## Proteins of raw human ovarian tumour ascites fluid (1 to 360 of 720)

Ascites fluid from a patient with an ovarian tumour was cleared of cells and debris by centrifugation and digested directly, without vesicle enrichment. Peptides were analysed by data-independent acquisition with FAIMS ion-mobility separation, providing the unenriched reference for comparison with bead-captured vesicles.

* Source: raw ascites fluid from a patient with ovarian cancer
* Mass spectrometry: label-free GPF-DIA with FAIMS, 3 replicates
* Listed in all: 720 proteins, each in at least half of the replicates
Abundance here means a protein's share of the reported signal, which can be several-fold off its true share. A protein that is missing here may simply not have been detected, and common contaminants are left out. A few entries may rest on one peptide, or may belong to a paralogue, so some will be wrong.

* SERPINA1, Alpha-1-antitrypsin [P01009]: 15%
* APOA1, Apolipoprotein A-I [P02647]: 6.3%
* IGHG1, Immunoglobulin heavy constant gamma 1 [P01857]: 5.7%
* ALB, Albumin [P02768]: 5.6%
* HP, Haptoglobin [P00738]: 5.1%
* C3, Complement C3 [P01024]: 4.5%
* HPX, Hemopexin [P02790]: 3.2%
* TF, Serotransferrin [P02787]: 2.8%
* SERPINA3, Alpha-1-antichymotrypsin [P01011]: 2.3%
* IGKV3-15, Immunoglobulin kappa variable 3-15 [P01624]: 1.9%
* FGB, Fibrinogen beta chain [P02675]: 1.9%
* IGKV3-20, Immunoglobulin kappa variable 3-20 [P01619]: 1.8%
* ORM1, Alpha-1-acid glycoprotein 1 [P02763]: 1.7%
* CP, Ceruloplasmin [P00450]: 1.5%
* IGKV2-28/IGKV2D-28, Immunoglobulin kappa variable 2-28 [A0A075B6P5]: 1.4%
* AMBP, Protein AMBP [P02760]: 1.3%
* A1BG, Alpha-1B-glycoprotein [P04217]: 1.2%
* C4B, Complement C4-B [P0C0L5]: 1.1%
* IGHA1, Immunoglobulin heavy constant alpha 1 [P01876]: 1.1%
* IGKC, Immunoglobulin kappa constant [P01834]: 1.1%
* A2M, Alpha-2-macroglobulin [P01023]: 1%
* IGKV4-1, Immunoglobulin kappa variable 4-1 [P06312]: 1%
* ITIH1, Inter-alpha-trypsin inhibitor heavy chain H1 [P19827]: 1%
* C9, Complement component C9 [P02748]: 1%
* LRG1, Leucine-rich alpha-2-glycoprotein [P02750]: 0.92%
* AGT, Angiotensinogen [P01019]: 0.81%
* KNG1, Kininogen-1 [P01042]: 0.81%
* IGLL5, Immunoglobulin lambda-like polypeptide 5 [B9A064]: 0.8%
* FGG, Fibrinogen gamma chain [P02679]: 0.73%
* ITIH4, Inter-alpha-trypsin inhibitor heavy chain H4 [Q14624]: 0.66%
* CFB, Complement factor B [P00751]: 0.66%
* IGHM, Immunoglobulin heavy constant mu [P01871]: 0.62%
* FGA, Fibrinogen alpha chain [P02671]: 0.55%
* ITIH2, Inter-alpha-trypsin inhibitor heavy chain H2 [P19823]: 0.55%
* IGKV3D-11/IGKV3-11, Immunoglobulin kappa variable 3D-11 [A0A0A0MRZ8]: 0.53%
* VTN, Vitronectin [P04004]: 0.53%
* IGLC7, Immunoglobulin lambda constant 7 [A0M8Q6]: 0.52%
* IGHG4, Immunoglobulin heavy constant gamma 4 [P01861]: 0.5%
* IGLC3, Immunoglobulin lambda constant 3 [P0DOY3]: 0.5%
* ITIH5, Inter-alpha-trypsin inhibitor heavy chain H5 [Q86UX2]: 0.46%
* SERPING1, Plasma protease C1 inhibitor [P05155]: 0.46%
* APOC1, Apolipoprotein C-I [P02654]: 0.42%
* LUM, Lumican [P51884]: 0.41%
* IGHG2, Immunoglobulin heavy constant gamma 2 [P01859]: 0.39%
* APOA4, Apolipoprotein A-IV [P06727]: 0.39%
* HRG, Histidine-rich glycoprotein [P04196]: 0.38%
* SERPINC1, Antithrombin-III [P01008]: 0.36%
* APOB, Apolipoprotein B-100 [P04114]: 0.35%
* AHSG, Alpha-2-HS-glycoprotein [P02765]: 0.34%
* IGLV1-47, Immunoglobulin lambda variable 1-47 [P01700]: 0.33%
* GC, Vitamin D-binding protein [P02774]: 0.32%
* SERPINF2, Alpha-2-antiplasmin [P08697]: 0.32%
* TTR, Transthyretin [P02766]: 0.31%
* SAA4, Serum amyloid A-4 protein [P35542]: 0.3%
* IGKV3D-20, Immunoglobulin kappa variable 3D-20 [A0A0C4DH25]: 0.28%
* CLU, Clusterin [P10909]: 0.28%
* FN1, Fibronectin [P02751]: 0.28%
* SERPIND1, Heparin cofactor 2 [P05546]: 0.27%
* APOA2, Apolipoprotein A-II [P02652]: 0.26%
* SAA1, Serum amyloid A-1 protein [P0DJI8]: 0.25%
* F2, Prothrombin [P00734]: 0.25%
* IGHV3-74, Immunoglobulin heavy variable 3-74 [A0A0B4J1X5]: 0.25%
* IGHV3-7, Immunoglobulin heavy variable 3-7 [P01780]: 0.23%
* C4A, Complement C4-A [P0C0L4]: 0.22%
* C5, Complement C5 [P01031]: 0.22%
* LBP, Lipopolysaccharide-binding protein [P18428]: 0.22%
* AZGP1, Zinc-alpha-2-glycoprotein [P25311]: 0.21%
* LDHB, L-lactate dehydrogenase B chain [P07195]: 0.19%
* IGHV3-49, Immunoglobulin heavy variable 3-49 [A0A0A0MS15]: 0.19%
* PZP, Pregnancy zone protein [P20742]: 0.19%
* ITIH3, Inter-alpha-trypsin inhibitor heavy chain H3 [Q06033]: 0.19%
* C7, Complement component C7 [P10643]: 0.18%
* CFI, Complement factor I [P05156]: 0.18%
* APOC3, Apolipoprotein C-III [P02656]: 0.17%
* IGKV3D-15, Immunoglobulin kappa variable 3D-15 [A0A087WSY6]: 0.17%
* RBP4, Retinol-binding protein 4 [P02753]: 0.16%
* PLG, Plasminogen [P00747]: 0.16%
* AFM, Afamin [P43652]: 0.16%
* GSN, Gelsolin [P06396]: 0.16%
* IGLV3-21, Immunoglobulin lambda variable 3-21 [P80748]: 0.15%
* IGHG3, Immunoglobulin heavy constant gamma 3 [P01860]: 0.15%
* APOH, Beta-2-glycoprotein 1 [P02749]: 0.15%
* CFH, Complement factor H [P08603]: 0.14%
* IGLV1-51, Immunoglobulin lambda variable 1-51 [P01701]: 0.14%
* APOE, Apolipoprotein E [P02649]: 0.14%
* PLTP, Phospholipid transfer protein [P55058]: 0.14%
* IGHV6-1, Immunoglobulin heavy variable 6-1 [A0A0B4J1U7]: 0.13%
* IGKV1-5, Immunoglobulin kappa variable 1-5 [P01602]: 0.13%
* IGHV1-69, Immunoglobulin heavy variable 1-69 [P01742]: 0.12%, found in 2 of 3
* IGLV8-61, Immunoglobulin lambda variable 8-61 [A0A075B6I0]: 0.11%
* LGALS3BP, Galectin-3-binding protein [Q08380]: 0.11%
* JCHAIN, Immunoglobulin J chain [P01591]: 0.11%
* SERPINF1, Pigment epithelium-derived factor [P36955]: 0.11%
* KLKB1, Plasma kallikrein [P03952]: 0.11%
* IGLV2-8, Immunoglobulin lambda variable 2-8 [P01709]: 0.097%
* ORM2, Alpha-1-acid glycoprotein 2 [P19652]: 0.093%
* SHBG, Sex hormone-binding globulin [P04278]: 0.091%
* IGKV2D-24/IGKV2-24, Probable non-functional immunoglobulin kappa variable 2D-24 [A0A075B6R9]: 0.09%
* APOC2, Apolipoprotein C-II [P02655]: 0.088%
* C4BPA, C4b-binding protein alpha chain [P04003]: 0.085%
* APOL1, Apolipoprotein L1 [O14791]: 0.081%
* IGHV2-26, Immunoglobulin heavy variable 2-26 [A0A0B4J1V2]: 0.08%
* PROS1, Vitamin K-dependent protein S [P07225]: 0.08%
* SERPINA7, Thyroxine-binding globulin [P05543]: 0.078%
* ACTB/ACTG1, Actin, cytoplasmic 1 [P60709]: 0.077%
* HYDIN, Hydrocephalus-inducing protein homolog [Q4G0P3]: 0.076%
* C8A, Complement component C8 alpha chain [P07357]: 0.076%
* IGHV3-15, Immunoglobulin heavy variable 3-15 [A0A0B4J1V0]: 0.075%
* IGKV1-27, Immunoglobulin kappa variable 1-27 [A0A075B6S5]: 0.074%
* IGKV1D-33/IGKV1-33, Immunoglobulin kappa variable 1D-33 [P01593]: 0.074%
* IGKV1-39/IGKV1D-39, Immunoglobulin kappa variable 1-39 [P01597]: 0.073%
* CD14, Monocyte differentiation antigen CD14 [P08571]: 0.073%
* SERPINA4, Kallistatin [P29622]: 0.072%
* IGFALS, Insulin-like growth factor-binding protein complex acid labile subunit [P35858]: 0.067%
* CPN2, Carboxypeptidase N subunit 2 [P22792]: 0.067%
* TGFBI, Transforming growth factor-beta-induced protein ig-h3 [Q15582]: 0.066%
* CD5L, CD5 antigen-like [O43866]: 0.066%
* C1QA, Complement C1q subcomponent subunit A [P02745]: 0.065%
* IGKV2-29, Immunoglobulin kappa variable 2-29 [A2NJV5]: 0.064%, found in 2 of 3
* IGHV1-69D, Immunoglobulin heavy variable 1-69D [A0A0B4J2H0]: 0.063%
* SERPINA6, Corticosteroid-binding globulin [P08185]: 0.063%
* APOM, Apolipoprotein M [O95445]: 0.063%
* C8B, Complement component C8 beta chain [P07358]: 0.063%
* C2, Complement C2 [P06681]: 0.061%
* IGLV3-25, Immunoglobulin lambda variable 3-25 [P01717]: 0.06%
* HBB, Hemoglobin subunit beta [P68871]: 0.06%
* C1R, Complement C1r subcomponent [P00736]: 0.059%
* PGLYRP2, N-acetylmuramoyl-L-alanine amidase [Q96PD5]: 0.058%
* CRP, C-reactive protein [P02741]: 0.058%
* C1S, Complement C1s subcomponent [P09871]: 0.058%
* HBA1, Hemoglobin subunit alpha [P69905]: 0.057%
* FBLN1, Fibulin-1 [P23142]: 0.055%
* CPB2, Carboxypeptidase B2 [Q96IY4]: 0.055%
* ATRN, Attractin [O75882]: 0.054%
* SELENOP, Selenoprotein P [P49908]: 0.054%
* IGLV3-9, Immunoglobulin lambda variable 3-9 [A0A075B6K5]: 0.052%
* IGKV1-17, Immunoglobulin kappa variable 1-17 [P01599]: 0.051%
* TBCD, Tubulin-specific chaperone D [Q9BTW9]: 0.049%, found in 2 of 3
* C6, Complement component C6 [P13671]: 0.047%
* F12, Coagulation factor XII [P00748]: 0.047%
* SAMHD1, Deoxynucleoside triphosphate triphosphohydrolase SAMHD1 [Q9Y3Z3]: 0.046%
* C1QC, Complement C1q subcomponent subunit C [P02747]: 0.046%
* C8G, Complement component C8 gamma chain [P07360]: 0.046%
* LPA, Apolipoprotein(a) [P08519]: 0.044%
* POSTN, Periostin [Q15063]: 0.043%
* IGLV9-49, Immunoglobulin lambda variable 9-49 [A0A0B4J1Y8]: 0.043%
* LDHA, L-lactate dehydrogenase A chain [P00338]: 0.042%
* S100A9, Protein S100-A9 [P06702]: 0.042%
* IGHV4-61/IGHV4-59, Immunoglobulin heavy variable 4-61 [A0A0C4DH41]: 0.041%
* SAA2, Serum amyloid A-2 protein [P0DJI9]: 0.041%
* IGLV3-19, Immunoglobulin lambda variable 3-19 [P01714]: 0.041%
* PSMD8, 26S proteasome non-ATPase regulatory subunit 8 [P48556]: 0.04%, found in 2 of 3
* GPX3, Glutathione peroxidase 3 [P22352]: 0.04%
* PON1, Serum paraoxonase/arylesterase 1 [P27169]: 0.039%
* APOD, Apolipoprotein D [P05090]: 0.039%
* GAPDH, Glyceraldehyde-3-phosphate dehydrogenase [P04406]: 0.037%
* IGHV1-2, Immunoglobulin heavy variable 1-2 [P23083]: 0.036%
* APOF, Apolipoprotein F [Q13790]: 0.036%
* IGHV2-70D, Immunoglobulin heavy variable 2-70D [A0A0C4DH43]: 0.035%
* ECM1, Extracellular matrix protein 1 [Q16610]: 0.035%
* QSOX1, Sulfhydryl oxidase 1 [O00391]: 0.035%
* APCS, Serum amyloid P-component [P02743]: 0.035%
* TIMP1, Metalloproteinase inhibitor 1 [P01033]: 0.034%
* IGHV3-64D, Immunoglobulin heavy variable 3-64D [A0A0J9YX35]: 0.034%
* IGLV6-57, Immunoglobulin lambda variable 6-57 [P01721]: 0.032%
* PRG4, Proteoglycan 4 [Q92954]: 0.032%
* C1RL, Complement C1r subcomponent-like protein [Q9NZP8]: 0.032%
* LCN2, Neutrophil gelatinase-associated lipocalin [P80188]: 0.032%
* MUC5B, Mucin-5B [Q9HC84]: 0.03%
* IGHV3-21, Immunoglobulin heavy variable 3-21 [A0A0B4J1V1]: 0.029%
* CLEC3B, Tetranectin [P05452]: 0.029%
* LCP1, Plastin-2 [P13796]: 0.028%
* IGKJ1, Immunoglobulin kappa joining 1 [A0A0A0MT89]: 0.026%
* IGHV1-18, Immunoglobulin heavy variable 1-18 [A0A0C4DH31]: 0.026%
* IGHV3-30/IGHV3-30-5, Immunoglobulin heavy variable 3-30 [P01768]: 0.026%
* IGKV1D-8, Immunoglobulin kappa variable 1D-8 [A0A087WSZ0]: 0.026%
* CPN1, Carboxypeptidase N catalytic chain [P15169]: 0.024%
* IGLV7-43, Immunoglobulin lambda variable 7-43 [P04211]: 0.024%
* SERPINA10, Protein Z-dependent protease inhibitor [Q9UK55]: 0.024%
* IGHD, Immunoglobulin heavy constant delta [P01880]: 0.024%
* COL6A1, Collagen alpha-1(VI) chain [P12109]: 0.023%
* CSF1R, Macrophage colony-stimulating factor 1 receptor [P07333]: 0.023%
* PFN1, Profilin-1 [P07737]: 0.023%
* F9, Coagulation factor IX [P00740]: 0.023%
* C1QB, Complement C1q subcomponent subunit B [P02746]: 0.023%
* THBS1, Thrombospondin-1 [P07996]: 0.023%
* PCOLCE, Procollagen C-endopeptidase enhancer 1 [Q15113]: 0.023%
* FETUB, Fetuin-B [Q9UGM5]: 0.022%
* C2CD5, C2 domain-containing protein 5 [Q86YS7]: 0.022%
* HPR, Haptoglobin-related protein [P00739]: 0.022%
* HGFAC, Hepatocyte growth factor activator serine protease [Q04756]: 0.021%
* PON3, Serum paraoxonase/lactonase 3 [Q15166]: 0.02%
* HABP2, Factor VII-activating protease [Q14520]: 0.019%
* SERPINA5, Plasma serine protease inhibitor [P05154]: 0.019%
* PPIA, Peptidyl-prolyl cis-trans isomerase A [P62937]: 0.018%
* IGLV2-23, Immunoglobulin lambda variable 2-23 [P01705]: 0.018%
* IGKV2D-29, Immunoglobulin kappa variable 2D-29 [A0A075B6S2]: 0.018%
* SELL, L-selectin [P14151]: 0.018%
* LYVE1, Lymphatic vessel endothelial hyaluronic acid receptor 1 [Q9Y5Y7]: 0.017%
* COL6A3, Collagen alpha-3(VI) chain [P12111]: 0.017%
* EZR, Ezrin [P15311]: 0.017%
* CHI3L1, Chitinase-3-like protein 1 [P36222]: 0.017%
* CFHR4, Complement factor H-related protein 4 [Q92496]: 0.017%
* IGHV5-10-1, Immunoglobulin heavy variable 5-10-1 [A0A0J9YXX1]: 0.017%
* EFEMP1, EGF-containing fibulin-like extracellular matrix protein 1 [Q12805]: 0.017%
* FCN3, Ficolin-3 [O75636]: 0.017%
* PTGDS, Prostaglandin-H2 D-isomerase [P41222]: 0.017%
* CFD, Complement factor D [P00746]: 0.017%
* ENO1, Alpha-enolase [P06733]: 0.017%
* PROZ, Vitamin K-dependent protein Z [P22891]: 0.016%
* IGLV1-40, Immunoglobulin lambda variable 1-40 [P01703]: 0.016%
* TUBA1C, Tubulin alpha-1C chain [Q9BQE3]: 0.016%
* C4BPB, C4b-binding protein beta chain [P20851]: 0.016%
* COL5A1, Collagen alpha-1(V) chain [P20908]: 0.016%
* COL1A1, Collagen alpha-1(I) chain [P02452]: 0.016%
* COPS6, COP9 signalosome complex subunit 6 [Q7L5N1]: 0.016%, found in 2 of 3
* IGKV1D-13/IGKV1-13, Immunoglobulin kappa variable 1D-13 [A0A0B4J2D9]: 0.016%
* PKM, Pyruvate kinase PKM [P14618]: 0.016%
* S100A8, Protein S100-A8 [P05109]: 0.015%
* FCN2, Ficolin-2 [Q15485]: 0.015%
* IGHV3-64, Immunoglobulin heavy variable 3-64 [A0A075B6Q5]: 0.015%
* F11, Coagulation factor XI [P03951]: 0.015%
* TNXB, Tenascin-X [P22105]: 0.015%
* IGHV4-28, Immunoglobulin heavy variable 4-28 [A0A0C4DH34]: 0.015%
* TPI1, Triosephosphate isomerase [P60174]: 0.015%
* ABCA1, Phospholipid-transporting ATPase ABCA1 [O95477]: 0.014%
* H4C1, Histone H4 [P62805]: 0.013%
* IGFBP3, Insulin-like growth factor-binding protein 3 [P17936]: 0.013%
* GGH, Gamma-glutamyl hydrolase [Q92820]: 0.013%
* PCK1, Phosphoenolpyruvate carboxykinase, cytosolic [GTP] [P35558]: 0.013%
* COL3A1, Collagen alpha-1(III) chain [P02461]: 0.013%
* IGKV1-16, Immunoglobulin kappa variable 1-16 [P04430]: 0.013%
* F10, Coagulation factor X [P00742]: 0.013%
* CSPG4, Chondroitin sulfate proteoglycan 4 [Q6UVK1]: 0.013%, found in 2 of 3
* ALDOA, Fructose-bisphosphate aldolase A [P04075]: 0.012%
* TUBB, Tubulin beta chain [P07437]: 0.012%
* IGLV4-69, Immunoglobulin lambda variable 4-69 [A0A075B6H9]: 0.012%
* IGKV2D-30, Immunoglobulin kappa variable 2D-30 [A0A075B6S6]: 0.012%
* GPLD1, Phosphatidylinositol-glycan-specific phospholipase D [P80108]: 0.012%
* BTD, Biotinidase [P43251]: 0.012%
* DAG1, Dystroglycan 1 [Q14118]: 0.012%
* PLXNB2, Plexin-B2 [O15031]: 0.012%
* THBS4, Thrombospondin-4 [P35443]: 0.012%
* PLEC, Plectin [Q15149]: 0.011%, found in 2 of 3
* VASN, Vasorin [Q6EMK4]: 0.011%
* IGHV1-24, Immunoglobulin heavy variable 1-24 [A0A0C4DH33]: 0.011%
* BCHE, Cholinesterase [P06276]: 0.011%
* VWF, von Willebrand factor [P04275]: 0.011%
* VSIG4, V-set and immunoglobulin domain-containing protein 4 [Q9Y279]: 0.011%
* CD44, CD44 antigen [P16070]: 0.011%
* IGFBP6, Insulin-like growth factor-binding protein 6 [P24592]: 0.011%
* MINPP1, Multiple inositol polyphosphate phosphatase 1 [Q9UNW1]: 0.011%
* OGN, Mimecan [P20774]: 0.011%
* YWHAZ, 14-3-3 protein zeta/delta [P63104]: 0.011%
* B2M, Beta-2-microglobulin [P61769]: 0.011%
* CAMP, Cathelicidin antimicrobial peptide [P49913]: 0.01%
* VCAM1, Vascular cell adhesion protein 1 [P19320]: 0.01%
* H2AC11/H2AC20/H2AC18/…, Histone H2A type 1 [P0C0S8]: 0.01%
* XPO1, Exportin-1 [O14980]: 0.01%
* VCAN, Versican core protein [P13611]: 0.01%
* IGLV5-45, Immunoglobulin lambda variable 5-45 [A0A087WSX0]: 0.01%
* RNASE1, Ribonuclease pancreatic [P07998]: 0.01%
* F13B, Coagulation factor XIII B chain [P05160]: 0.01%
* IGFBP2, Insulin-like growth factor-binding protein 2 [P18065]: 0.01%
* S100A12, Protein S100-A12 [P80511]: 0.0099%
* EEF1A1, Elongation factor 1-alpha 1 [P68104]: 0.0099%
* IGHV3-23, Immunoglobulin heavy variable 3-23 [P01764]: 0.0098%
* ACTN4, Alpha-actinin-4 [O43707]: 0.0098%
* IGHA2, Immunoglobulin heavy constant alpha 2 [P01877]: 0.0098%
* TFRC, Transferrin receptor protein 1 [P02786]: 0.0098%
* IGHV1-69-2, Immunoglobulin heavy variable 1-69-2 [A0A0G2JMI3]: 0.0098%
* HSPG2, Basement membrane-specific heparan sulfate proteoglycan core protein [P98160]: 0.0097%
* WARS1, Tryptophan--tRNA ligase, cytoplasmic [P23381]: 0.0097%
* CFHR1, Complement factor H-related protein 1 [Q03591]: 0.0097%
* MXRA5, Matrix-remodeling-associated protein 5 [Q9NR99]: 0.0096%
* APOC4, Apolipoprotein C-IV [P55056]: 0.0096%
* PDCD6, Programmed cell death protein 6 [O75340]: 0.0095%
* CNDP1, Beta-Ala-His dipeptidase [Q96KN2]: 0.0093%
* ENPP2, Autotaxin [Q13822]: 0.0092%
* TIMP2, Metalloproteinase inhibitor 2 [P16035]: 0.0092%
* ICAM1, Intercellular adhesion molecule 1 [P05362]: 0.0092%
* FSTL1, Follistatin-related protein 1 [Q12841]: 0.0092%
* COL18A1, Collagen alpha-1(XVIII) chain [P39060]: 0.0092%
* ADAMTS1, A disintegrin and metalloproteinase with thrombospondin motifs 1 [Q9UHI8]: 0.0091%
* VNN1, Pantetheinase [O95497]: 0.0089%
* MMP2, 72 kDa type IV collagenase [P08253]: 0.0089%
* H2BC12/H2BC5/H2BC4/…, Histone H2B type 1-K [O60814]: 0.0089%
* LCAT, Phosphatidylcholine-sterol acyltransferase [P04180]: 0.0089%
* IGKV3-7, Probable non-functional immunoglobulin kappa variable 3-7 [A0A075B6H7]: 0.0088%, found in 2 of 3
* COL1A2, Collagen alpha-2(I) chain [P08123]: 0.0087%
* CDH5, Cadherin-5 [P33151]: 0.0087%
* SERPINB1, Leukocyte elastase inhibitor [P30740]: 0.0087%
* IGHV4-30-2, Immunoglobulin heavy variable 4-30-2 [A0A087WSY4]: 0.0087%
* APMAP, Adipocyte plasma membrane-associated protein [Q9HDC9]: 0.0086%
* CST3, Cystatin-C [P01034]: 0.0085%
* GSTP1, Glutathione S-transferase P [P09211]: 0.0085%
* IGKV1-8, Immunoglobulin kappa variable 1-8 [A0A0C4DH67]: 0.0083%
* VIM, Vimentin [P08670]: 0.0083%
* HYOU1, Hypoxia up-regulated protein 1 [Q9Y4L1]: 0.0081%
* CTSD, Cathepsin D [P07339]: 0.008%
* IGLV5-39, Immunoglobulin lambda variable 5-39 [A0A0G2JS06]: 0.008%
* CTSB, Cathepsin B [P07858]: 0.0079%
* HBD, Hemoglobin subunit delta [P02042]: 0.0078%, found in 2 of 3
* IGKV6D-21, Immunoglobulin kappa variable 6D-21 [A0A0A0MT36]: 0.0078%
* IGLV1-44, Immunoglobulin lambda variable 1-44 [P01699]: 0.0078%, found in 2 of 3
* IGHV1-46, Immunoglobulin heavy variable 1-46 [P01743]: 0.0077%
* IGLV2-11, Immunoglobulin lambda variable 2-11 [P01706]: 0.0076%
* HSPA5, Endoplasmic reticulum chaperone BiP [P11021]: 0.0076%
* HSPA8, Heat shock cognate 71 kDa protein [P11142]: 0.0076%
* PRDX6, Peroxiredoxin-6 [P30041]: 0.0075%
* HSP90AA1, Heat shock protein HSP 90-alpha [P07900]: 0.0075%
* ARF3/ARF1, ADP-ribosylation factor 3 [P61204]: 0.0073%
* CLEC11A, C-type lectin domain family 11 member A [Q9Y240]: 0.0073%
* CALB2, Calretinin [P22676]: 0.0073%
* HTRA1, Serine protease HTRA1 [Q92743]: 0.0073%
* CETP, Cholesteryl ester transfer protein [P11597]: 0.0072%
* ADIPOQ, Adiponectin [Q15848]: 0.0072%
* SPARCL1, SPARC-like protein 1 [Q14515]: 0.0071%
* SVEP1, Sushi, von Willebrand factor type A, EGF and pentraxin domain-containing protein 1 [Q4LDE5]: 0.007%
* MSLN, Mesothelin [Q13421]: 0.007%
* FCGBP, IgGFc-binding protein [Q9Y6R7]: 0.007%
* MAN1A1, Mannosyl-oligosaccharide 1,2-alpha-mannosidase IA [P33908]: 0.007%
* LYZ, Lysozyme C [P61626]: 0.0069%
* IGKV6-21, Immunoglobulin kappa variable 6-21 [A0A0C4DH24]: 0.0069%
* KRT19, Keratin, type I cytoskeletal 19 [P08727]: 0.0069%
* SMC1A, Structural maintenance of chromosomes protein 1A [Q14683]: 0.0069%, found in 2 of 3
* SPP1, Osteopontin [P10451]: 0.0069%
* GPI, Glucose-6-phosphate isomerase [P06744]: 0.0069%
* GP1BA, Platelet glycoprotein Ib alpha chain [P07359]: 0.0068%
* KRT8, Keratin, type II cytoskeletal 8 [P05787]: 0.0068%
* SERPINE1, Plasminogen activator inhibitor 1 [P05121]: 0.0068%
* HSPB1, Heat shock protein beta-1 [P04792]: 0.0066%
* MASP2, Mannan-binding lectin serine protease 2 [O00187]: 0.0065%
* IGHV3-73, Immunoglobulin heavy variable 3-73 [A0A0B4J1V6]: 0.0064%
* TPM3, Tropomyosin alpha-3 chain [P06753]: 0.0064%
* AGRN, Agrin [O00468]: 0.0063%
* CHAMP1, Chromosome alignment-maintaining phosphoprotein 1 [Q96JM3]: 0.0063%
* NUCB1, Nucleobindin-1 [Q02818]: 0.0063%
* PGK1, Phosphoglycerate kinase 1 [P00558]: 0.0062%
* THBS2, Thrombospondin-2 [P35442]: 0.0062%
* KDM5D, Lysine-specific demethylase 5D [Q9BY66]: 0.0062%
* RAN, GTP-binding nuclear protein Ran [P62826]: 0.0061%
* DSG2, Desmoglein-2 [Q14126]: 0.0061%
* F13A1, Coagulation factor XIII A chain [P00488]: 0.0061%
* LTF, Lactotransferrin [P02788]: 0.006%
* LGALS1, Galectin-1 [P09382]: 0.006%
* GPNMB, Transmembrane glycoprotein NMB [Q14956]: 0.006%
* CDC42, Cell division control protein 42 homolog [P60953]: 0.006%
* IDH1, Isocitrate dehydrogenase [NADP] cytoplasmic [O75874]: 0.0058%
* PSMA2, Proteasome subunit alpha type-2 [P25787]: 0.0058%
* PLXDC2, Plexin domain-containing protein 2 [Q6UX71]: 0.0057%
* CD248, Endosialin [Q9HCU0]: 0.0057%
* IGHV2-5, Immunoglobulin heavy variable 2-5 [P01817]: 0.0057%
* MPO, Myeloperoxidase [P05164]: 0.0056%
* RPLP2, Large ribosomal subunit protein P2 [P05387]: 0.0055%
* ANXA2, Annexin A2 [P07355]: 0.0055%
* SOD3, Extracellular superoxide dismutase [Cu-Zn] [P08294]: 0.0054%
* PIGR, Polymeric immunoglobulin receptor [P01833]: 0.0054%
* PIK3CD, Phosphatidylinositol 4,5-bisphosphate 3-kinase catalytic subunit delta isoform [O00329]: 0.0053%
* ACTN1, Alpha-actinin-1 [P12814]: 0.0053%

The composition is dominated by classic plasma proteins, with alpha-1-antitrypsin, apolipoprotein A-I, immunoglobulin G, albumin, haptoglobin and complement C3 at the top. Ascites forms largely as a plasma exudate, so few tumour- or cell-derived proteins are seen among the most intense rows.